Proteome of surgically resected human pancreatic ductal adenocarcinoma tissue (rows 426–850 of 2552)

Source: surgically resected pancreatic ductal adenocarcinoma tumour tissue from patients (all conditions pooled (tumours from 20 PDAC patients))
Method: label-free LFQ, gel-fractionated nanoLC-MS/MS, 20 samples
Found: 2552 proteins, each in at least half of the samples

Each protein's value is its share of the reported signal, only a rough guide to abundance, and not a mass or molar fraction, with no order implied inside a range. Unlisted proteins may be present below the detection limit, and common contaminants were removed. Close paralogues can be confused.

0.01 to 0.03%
AARS1 – Alanine--tRNA ligase, cytoplasmic
ABHD14B – Putative protein-lysine deacylase ABHD14B
ACAA2 – 3-ketoacyl-CoA thiolase, mitochondrial
ACLY – ATP-citrate synthase
ACO1/PDE2A – Cytoplasmic aconitate hydratase
ACTR1A – Alpha-centractin
ADH5 – Alcohol dehydrogenase class-3
AFM – Afamin
AHSA1 – Activator of 90 kDa heat shock protein ATPase homolog 1
AK1/AK5 – Adenylate kinase isoenzyme 1
AK2 – Adenylate kinase 2, mitochondrial
AKR1B1 – Aldo-keto reductase family 1 member B1
AKR1C3/AKR1C4 – Aldo-keto reductase family 1 member C3
AKR7A2 – Aflatoxin B1 aldehyde reductase member 2
ALDH1B1 – Aldehyde dehydrogenase X, mitochondrial
ALDH3A2 – Aldehyde dehydrogenase family 3 member A2
ALDH9A1 – 4-trimethylaminobutyraldehyde dehydrogenase
ALDOC – Fructose-bisphosphate aldolase C
AMBP – Protein AMBP
ANXA7 – Annexin A7
AOC3/AOC2 – Amine oxidase [copper-containing] 3
AP2A1 – AP-2 complex subunit alpha-1
APEX1 – DNA repair nuclease/redox regulator APEX1
APMAP – Adipocyte plasma membrane-associated protein
APOD – Apolipoprotein D
APRT – Adenine phosphoribosyltransferase
ARCN1 – Coatomer subunit delta
ARF4 – ADP-ribosylation factor 4
ARHGAP1 – Rho GTPase-activating protein 1
ARL6IP5 – PRA1 family protein 3
ARPC5 – Actin-related protein 2/3 complex subunit 5
ASAH1 – Acid ceramidase
ASS1 – Argininosuccinate synthase
ATIC – Bifunctional purine biosynthesis protein ATIC
ATL3 – Atlastin-3
ATP2A2/ATP2A1 – Sarcoplasmic/endoplasmic reticulum calcium ATPase 2
ATP5PB – ATP synthase peripheral stalk subunit b, mitochondrial
ATP5PD – ATP synthase peripheral stalk subunit d, mitochondrial
ATP6V1A – V-type proton ATPase catalytic subunit A
ATP6V1B2/ATP6V1B1 – V-type proton ATPase subunit B, brain isoform
AZGP1 – Zinc-alpha-2-glycoprotein
BASP1 – Brain acid soluble protein 1
BCAP31 – B-cell receptor-associated protein 31
C1R – Complement C1r subcomponent
C1S/MASP1 – Complement C1s subcomponent
C2 – Complement C2
C7 – Complement component C7
C9 – Complement component C9
CAND1/CAND2 – Cullin-associated NEDD8-dissociated protein 1
CAPZA2 – F-actin-capping protein subunit alpha-2
CAV1/CAV3 – Caveolin-1
CAVIN1 – Caveolae-associated protein 1
CCT2 – T-complex protein 1 subunit beta
CCT3 – T-complex protein 1 subunit gamma
CCT4 – T-complex protein 1 subunit delta
CCT5 – T-complex protein 1 subunit epsilon
CCT6A – T-complex protein 1 subunit zeta
CCT7 – T-complex protein 1 subunit eta
CD55 – Complement decay-accelerating factor
CD59 – CD59 glycoprotein
CDC42 – Cell division control protein 42 homolog
CEACAM6 – Cell adhesion molecule CEACAM6
CHCHD3 – MICOS complex subunit MIC19
CLTA – Clathrin light chain A
CNN3 – Calponin-3
COL18A1 – Collagen alpha-1(XVIII) chain
COL5A1 – Collagen alpha-1(V) chain
COMT – Catechol O-methyltransferase
CORO1B – Coronin-1B
COX4I1 – Cytochrome c oxidase subunit 4 isoform 1, mitochondrial
COX5A – Cytochrome c oxidase subunit 5A, mitochondrial
COX5B – Cytochrome c oxidase subunit 5B, mitochondrial
CRIP2 – Cysteine-rich protein 2
CSE1L – Exportin-2
CSRP2 – Cysteine and glycine-rich protein 2
CTNNA1/CTNNA2 – Catenin alpha-1
CTNNB1 – Catenin beta-1
CTNND1 – Catenin delta-1
CTSC – Dipeptidyl peptidase 1
CTSG – Cathepsin G
CTSZ – Cathepsin Z
CYB5B – Cytochrome b5 type B
CYB5R3 – NADH-cytochrome b5 reductase 3
CYC1 – Cytochrome c1, heme protein, mitochondrial
CYFIP1 – Cytoplasmic FMR1-interacting protein 1
DARS1 – Aspartate--tRNA ligase, cytoplasmic
DBN1 – Drebrin
DBNL – Drebrin-like protein
DCTN2 – Dynactin subunit 2
DDAH1 – N(G),N(G)-dimethylarginine dimethylaminohydrolase 1
DDAH2 – Putative hydrolase DDAH2
DDB1 – DNA damage-binding protein 1
DDOST – Dolichyl-diphosphooligosaccharide--protein glycosyltransferase 48 kDa subunit
DDX3X/DDX3Y/DDX4 – ATP-dependent RNA helicase DDX3X
DECR1 – 2,4-dienoyl-CoA reductase [(3E)-enoyl-CoA-producing], mitochondrial
DES – Desmin
DLD – Dihydrolipoyl dehydrogenase, mitochondrial
DLST – Dihydrolipoyllysine-residue succinyltransferase component of 2-oxoglutarate dehydrogenase complex, mitochondrial
DNM2/DNM3 – Dynamin-2
DPP3 – Dipeptidyl peptidase 3
DSP – Desmoplakin
DYNLL1 – Dynein light chain 1, cytoplasmic
ECH1 – Delta(3,5)-Delta(2,4)-dienoyl-CoA isomerase, mitochondrial
ECHS1 – Enoyl-CoA hydratase, mitochondrial
EEF1B2 – Elongation factor 1-beta
EFEMP2 – EGF-containing fibulin-like extracellular matrix protein 2
EFHD2 – EF-hand domain-containing protein D2
EIF3A – Eukaryotic translation initiation factor 3 subunit A
EIF4H – Eukaryotic translation initiation factor 4H
EIF6 – Eukaryotic translation initiation factor 6
ENO2 – Gamma-enolase
EPHX1 – Epoxide hydrolase 1
EPRS1 – Bifunctional glutamate/proline--tRNA ligase
ERGIC1 – Endoplasmic reticulum-Golgi intermediate compartment protein 1
ERH – Enhancer of rudimentary homolog
ERP29 – Endoplasmic reticulum resident protein 29
ERP44 – Endoplasmic reticulum resident protein 44
ETFA – Electron transfer flavoprotein subunit alpha, mitochondrial
ETFB – Electron transfer flavoprotein subunit beta
ETHE1 – Persulfide dioxygenase ETHE1, mitochondrial
F2 – Prothrombin
FAP – Prolyl endopeptidase FAP
FASN – Fatty acid synthase
FBP1 – Fructose-1,6-bisphosphatase 1
FH – Fumarate hydratase, mitochondrial
FHL2 – Four and a half LIM domains protein 2
FKBP1A – Peptidyl-prolyl cis-trans isomerase FKBP1A
FLNC – Filamin-C
FUBP1 – Far upstream element-binding protein 1
GAA – Lysosomal alpha-glucosidase
GARS1 – Glycine--tRNA ligase
GATD3 – Glutamine amidotransferase-like class 1 domain-containing protein 3, mitochondrial
GDI1 – Rab GDP dissociation inhibitor alpha
GFPT1/GFPT2 – Glutamine--fructose-6-phosphate aminotransferase [isomerizing] 1
GGT5 – Glutathione hydrolase 5 proenzyme
GLO1 – Lactoylglutathione lyase
GNB2 – Guanine nucleotide-binding protein G(I)/G(S)/G(T) subunit beta-2
GPX3 – Glutathione peroxidase 3
GRB2 – Growth factor receptor-bound protein 2
GRHPR – Glyoxylate reductase/hydroxypyruvate reductase
GSR – Glutathione reductase, mitochondrial
GSTK1 – Glutathione S-transferase kappa 1
GSTM3 – Glutathione S-transferase Mu 3
H2BC4/H2BC15/H2BC5/… – Histone H2B type 1-C/E/F/G/I
HADHB – Trifunctional enzyme subunit beta, mitochondrial
HDGF – Hepatoma-derived growth factor
HEXB – Beta-hexosaminidase subunit beta
HK1 – Hexokinase-1
HLA-DRA – HLA class II histocompatibility antigen, DR alpha chain
HNRNPF – Heterogeneous nuclear ribonucleoprotein F
HNRNPUL2 – Heterogeneous nuclear ribonucleoprotein U-like protein 2
HSD17B10 – 3-hydroxyacyl-CoA dehydrogenase type-2
HSD17B4 – Peroxisomal multifunctional enzyme type 2
HSPA4 – Heat shock 70 kDa protein 4
HYOU1 – Hypoxia up-regulated protein 1
IGHG4 – Immunoglobulin heavy constant gamma 4
IGKV3-15/IGKV3D-7 – Immunoglobulin kappa variable 3-15
IGKV3D-11/IGKV3-11 – Immunoglobulin kappa variable 3D-11
IGLL5/IGLC1/IGLV2-8 – Immunoglobulin lambda-1 light chain
IGLV3-21 – Immunoglobulin lambda variable 3-21
ILF3 – Interleukin enhancer-binding factor 3
ILK – Scaffold protein ILK
ITIH4 – Inter-alpha-trypsin inhibitor heavy chain H4
KCTD12 – BTB/POZ domain-containing protein KCTD12
KHSRP – Far upstream element-binding protein 2
KIF5B/KIF5C/KIF5A – Kinesin-1 heavy chain
KPNB1 – Importin subunit beta-1
KTN1 – Kinectin
LAMA5 – Laminin subunit alpha-5
LAMB3 – Laminin subunit beta-3
LAMC2 – Laminin subunit gamma-2
LAMP1 – Lysosome-associated membrane glycoprotein 1
LIMA1 – LIM domain and actin-binding protein 1
LMAN2 – Vesicular integral-membrane protein VIP36
LMCD1 – LIM and cysteine-rich domains protein 1
LRPPRC – Leucine-rich PPR motif-containing protein, mitochondrial
LTBP2 – Latent-transforming growth factor beta-binding protein 2
MANF – Mesencephalic astrocyte-derived neurotrophic factor
MAP4 – Microtubule-associated protein 4
MAPK1/MAPK4/MAPK6 – Mitogen-activated protein kinase 1
MAPRE1 – Microtubule-associated protein RP/EB family member 1
MARCKS – Myristoylated alanine-rich C-kinase substrate
MATR3 – Matrin-3
MFAP4 – Microfibril-associated glycoprotein 4
MTHFD1 – C-1-tetrahydrofolate synthase, cytoplasmic
MTPN – Myotrophin
MUC1 – Mucin-1
MUC5B – Mucin-5B
MYDGF – Myeloid-derived growth factor
MYL1/MYL3 – Myosin light chain 1/3, skeletal muscle isoform
MYLK – Myosin light chain kinase, smooth muscle
MYO1C – Unconventional myosin-Ic
MYO1D – Unconventional myosin-Id
MZB1 – Marginal zone B- and B1-cell-specific protein
NAGK – N-acetyl-D-glucosamine kinase
NANS – N-acetylneuraminate-9-phosphate synthase
NAPA – Alpha-soluble NSF attachment protein
NDRG1 – Protein NDRG1
NIBAN2 – Protein Niban 2
NONO – Non-POU domain-containing octamer-binding protein
NQO1 – NAD(P)H dehydrogenase [quinone] 1
NSF – Vesicle-fusing ATPase
NUCB1 – Nucleobindin-1
NUMA1 – Nuclear mitotic apparatus protein 1
NUTF2 – Nuclear transport factor 2
ORM2 – Alpha-1-acid glycoprotein 2
OTUB1 – Ubiquitin thioesterase OTUB1
PA2G4 – Proliferation-associated protein 2G4
PABPC1/PABPC3/PABPC1L/… – Polyadenylate-binding protein 1
PARVA – Alpha-parvin
PCBP2/PCBP3 – Poly(rC)-binding protein 2
PCOLCE – Procollagen C-endopeptidase enhancer 1
PFKL – ATP-dependent 6-phosphofructokinase, liver type
PFKP – ATP-dependent 6-phosphofructokinase, platelet type
PGLS – 6-phosphogluconolactonase
PGM2 – Phosphopentomutase
PGRMC1 – Membrane-associated progesterone receptor component 1
PHB2 – Prohibitin-2
PNP – Purine nucleoside phosphorylase
PPL – Periplakin
PPP1CA – Serine/threonine-protein phosphatase PP1-alpha catalytic subunit
PPP2R1A – Serine/threonine-protein phosphatase 2A 65 kDa regulatory subunit A alpha isoform
PREP – Prolyl endopeptidase
PRSS1 – Serine protease 1
PRTN3 – Myeloblastin
PSAP – Prosaposin
PSMA1 – Proteasome subunit alpha type-1
PSMA2 – Proteasome subunit alpha type-2
PSMA3 – Proteasome subunit alpha type-3
PSMA7/PSMA8 – Proteasome subunit alpha type-7
PSMB1 – Proteasome subunit beta type-1
PSMB2 – Proteasome subunit beta type-2
PSMB4 – Proteasome subunit beta type-4
PSMB8 – Proteasome subunit beta type-8
PSMC2 – 26S proteasome regulatory subunit 7
PSMD2 – 26S proteasome non-ATPase regulatory subunit 2
PSMD6 – 26S proteasome non-ATPase regulatory subunit 6
PTBP1 – Polypyrimidine tract-binding protein 1
PTGES3 – Prostaglandin E synthase 3
QARS1 – Glutamine--tRNA ligase
RAB1B/RAB1C – Ras-related protein Rab-1B
RAC2/RHOJ/RHOQ – Ras-related C3 botulinum toxin substrate 2
RARS1 – Arginine--tRNA ligase, cytoplasmic
RBMX/RBMXL3 – RNA-binding motif protein, X chromosome
RBP4 – Retinol-binding protein 4
RCN1 – Reticulocalbin-1
RCN3 – Reticulocalbin-3
REEP5 – Receptor expression-enhancing protein 5
REG1A – Lithostathine-1-alpha
RHOG – Rho-related GTP-binding protein RhoG
RNASE3 – Eosinophil cationic protein
RNPEP – Aminopeptidase B
RPL10A – Large ribosomal subunit protein uL1
RPL11 – Large ribosomal subunit protein uL5
RPL12 – Large ribosomal subunit protein uL11
RPL5 – Large ribosomal subunit protein uL18
RPL6 – Large ribosomal subunit protein eL6
RPL7 – Large ribosomal subunit protein uL30
RPLP0/RPLP0P6 – Large ribosomal subunit protein uL10
RPLP2/RPLP1 – Large ribosomal subunit protein P2
RPN2 – Dolichyl-diphosphooligosaccharide--protein glycosyltransferase subunit 2
RPS15A – Small ribosomal subunit protein uS8
RPS19 – Small ribosomal subunit protein eS19
RPS2 – Small ribosomal subunit protein uS5
RPS4X – Small ribosomal subunit protein eS4, X isoform
RPS5 – Small ribosomal subunit protein uS7
RTCB – RNA-splicing ligase RtcB homolog
SAR1A – Small COPII coat GTPase SAR1A
SARS1 – Serine--tRNA ligase, cytoplasmic
SCARB2 – Lysosome membrane protein 2
SDHA – Succinate dehydrogenase [ubiquinone] flavoprotein subunit, mitochondrial
SEC11C – Signal peptidase complex catalytic subunit SEC11C
SEC23A – Protein transport protein Sec23A
SEC31A – Protein transport protein Sec31A
SELENBP1 – Methanethiol oxidase
SEPTIN9 – Septin-9
SERPINB5 – Serpin B5
SERPINB9 – Serpin B9
SH3BGRL – Adapter SH3BGRL
SH3BGRL3 – SH3 domain-binding glutamic acid-rich-like protein 3
SLC25A3 – Solute carrier family 25 member 3
SNX2 – Sorting nexin-2
SNX3 – Sorting nexin-3
SNX6/SNX32 – Sorting nexin-6
SQOR – Sulfide:quinone oxidoreductase, mitochondrial
SRSF1 – Serine/arginine-rich splicing factor 1
SRSF7 – Serine/arginine-rich splicing factor 7
SSR4 – Translocon-associated protein subunit delta
STAT3 – Signal transducer and activator of transcription 3
STIP1 – Stress-induced-phosphoprotein 1
STOM – Stomatin
STT3A – Dolichyl-diphosphooligosaccharide--protein glycosyltransferase subunit STT3A
SYNCRIP – Heterogeneous nuclear ribonucleoprotein Q
TARS1 – Threonine--tRNA ligase 1, cytoplasmic
TBCA – Tubulin-specific chaperone A
TCP1 – T-complex protein 1 subunit alpha
TICAM2/TMED7 – TIR domain-containing adapter molecule 2
TMED9 – Transmembrane emp24 domain-containing protein 9
TMOD3 – Tropomodulin-3
TNS1 – Tensin-1
TPD52L2 – Tumor protein D54
TPT1/TPT1P8 – Translationally-controlled tumor protein
TRA2B – Transformer-2 protein homolog beta
TRIM28 – Transcription intermediary factor 1-beta
TST – Thiosulfate sulfurtransferase
TUBA1A/TUBA3E – Tubulin alpha-1A chain
TUBB2A – Tubulin beta-2A chain
TUBB3 – Tubulin beta-3 chain
TUBB8 – Tubulin beta-8 chain
TWF2/TLR9 – Twinfilin-2
UBE2L3 – Ubiquitin-conjugating enzyme E2 L3
UBE2N/UBE2NL – Ubiquitin-conjugating enzyme E2 N
UCHL1 – Ubiquitin carboxyl-terminal hydrolase isozyme L1
UGDH – UDP-glucose 6-dehydrogenase
UGP2 – UTP--glucose-1-phosphate uridylyltransferase
USO1/DENND4C – General vesicular transport factor p115
USP5 – Ubiquitin carboxyl-terminal hydrolase 5
VAMP3/VAMP1 – Vesicle-associated membrane protein 3
VAPA – Vesicle-associated membrane protein-associated protein A
VARS1 – Valine--tRNA ligase
VASP – Vasodilator-stimulated phosphoprotein
VDAC3 – Non-selective voltage-gated ion channel VDAC3
VPS35 – Vacuolar protein sorting-associated protein 35

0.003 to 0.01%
ACAT1 – Acetyl-CoA acetyltransferase, mitochondrial
AGRN – Agrin
AKAP12 – A-kinase anchor protein 12
APEH – Acylamino-acid-releasing enzyme
ASPH – Aspartyl/asparaginyl beta-hydroxylase
BSG – Basigin
C5 – Complement C5
CAMP – Cathelicidin antimicrobial peptide
CD44 – CD44 antigen
CKMT1A – Creatine kinase U-type, mitochondrial
CLEC3B – Tetranectin
CLTB – Clathrin light chain B
CNPY2 – Protein canopy homolog 2
COL5A2 – Collagen alpha-2(V) chain
CORO1C – Coronin-1C
COX6A1 – Cytochrome c oxidase subunit 6A1, mitochondrial
CPB1 – Carboxypeptidase B
CPNE3/CPNE5/CPNE4/… – Copine-3
CTSH – Pro-cathepsin H
CTSS – Cathepsin S
CYB5A – Cytochrome b5
CYRIB – CYFIP-related Rac1 interactor B
DBI – Acyl-CoA-binding protein
DDT/DDTL – D-dopachrome decarboxylase
DDX1 – ATP-dependent RNA helicase DDX1
EEA1 – Early endosome antigen 1
EHD1 – EH domain-containing protein 1
EHD2 – EH domain-containing protein 2
EIF2S1 – Eukaryotic translation initiation factor 2 subunit 1
EIF3C/EIF3CL – Eukaryotic translation initiation factor 3 subunit C
EIF4A2 – Eukaryotic initiation factor 4A-II
EPPK1 – Epiplakin
ESD – S-formylglutathione hydrolase
FHL3 – Four and a half LIM domains protein 3
FKBP4 – Peptidyl-prolyl cis-trans isomerase FKBP4
GFUS – GDP-L-fucose synthase
GSS – Glutathione synthetase
GUSB – Beta-glucuronidase
H2AC6/H2AC25/H2AC4 – Histone H2A type 1-C
HADH – Hydroxyacyl-coenzyme A dehydrogenase, mitochondrial
HEXA – Beta-hexosaminidase subunit alpha
HNRNPA0 – Heterogeneous nuclear ribonucleoprotein A0
HNRNPH3 – Heterogeneous nuclear ribonucleoprotein H3
HRG – Histidine-rich glycoprotein
HSPB6 – Heat shock protein beta-6
IGHV3-15 – Immunoglobulin heavy variable 3-15
IGHV3-33/IGHV3-66/IGHV3-53 – Immunoglobulin heavy variable 3-33
ILF2 – Interleukin enhancer-binding factor 2
IMPDH2 – Inosine-5'-monophosphate dehydrogenase 2
ITGAV – Integrin alpha-V
LAMA4 – Laminin subunit alpha-4
LAMB2 – Laminin subunit beta-2
LRRC59 – Leucine-rich repeat-containing protein 59
LSP1 – Lymphocyte-specific protein 1
LTBP1 – Latent-transforming growth factor beta-binding protein 1
MLEC – Malectin
MMP9 – Matrix metalloproteinase-9
MX1 – Interferon-induced GTP-binding protein Mx1
NDUFS1 – NADH-ubiquinone oxidoreductase 75 kDa subunit, mitochondrial
OGDH – 2-oxoglutarate dehydrogenase complex component E1
PAFAH1B1 – Platelet-activating factor acetylhydrolase IB subunit beta
PAICS – Bifunctional phosphoribosylaminoimidazole carboxylase/phosphoribosylaminoimidazole succinocarboxamide synthetase
PCMT1 – Protein-L-isoaspartate(D-aspartate) O-methyltransferase
PCYOX1 – Prenylcysteine oxidase 1
PDCD6 – Programmed cell death protein 6
PDGFRB – Platelet-derived growth factor receptor beta
PDLIM4 – PDZ and LIM domain protein 4
PDXK – Pyridoxal kinase
PEPD – Xaa-Pro dipeptidase
PGRMC2 – Membrane-associated progesterone receptor component 2
PPA2 – Inorganic pyrophosphatase 2, mitochondrial
PPP2CB – Serine/threonine-protein phosphatase 2A catalytic subunit beta isoform
PSMB3 – Proteasome subunit beta type-3
PSMD1 – 26S proteasome non-ATPase regulatory subunit 1
PYGL – Glycogen phosphorylase, liver form
RAB8A – Ras-related protein Rab-8A
RAD23B – UV excision repair protein RAD23 homolog B
RANBP1 – Ran-specific GTPase-activating protein
RBM3 – RNA-binding protein 3
RPL3/RPL3L – Large ribosomal subunit protein uL3
RPS11 – Small ribosomal subunit protein uS17
RPS8 – Small ribosomal subunit protein eS8
RPS9 – Small ribosomal subunit protein uS4
RRAS – Ras-related protein R-Ras
S100A16 – Protein S100-A16
SCP2 – Sterol carrier protein 2
SEC13 – Protein SEC13 homolog
SEC61B – Protein transport protein Sec61 subunit beta
SERBP1 – SERPINE1 mRNA-binding protein 1
SET/SETSIP – Protein SET
SLC25A24 – Mitochondrial adenyl nucleotide antiporter SLC25A24
ST13/ST13P5/ST13P4 – Hsc70-interacting protein
SUCLG2 – Succinate--CoA ligase [GDP-forming] subunit beta, mitochondrial
TES – Testin
TGFB1I1 – Transforming growth factor beta-1-induced transcript 1 protein
TINAGL1 – Tubulointerstitial nephritis antigen-like
TMEM109 – Voltage-gated monoatomic cation channel TMEM109
TMEM43 – Transmembrane protein 43
TNKS1BP1 – 182 kDa tankyrase-1-binding protein
UBE2V1 – Ubiquitin-conjugating enzyme E2 variant 1
UGGT1 – UDP-glucose:glycoprotein glucosyltransferase 1
UQCRFS1/UQCRFS1P1 – Cytochrome b-c1 complex subunit Rieske, mitochondrial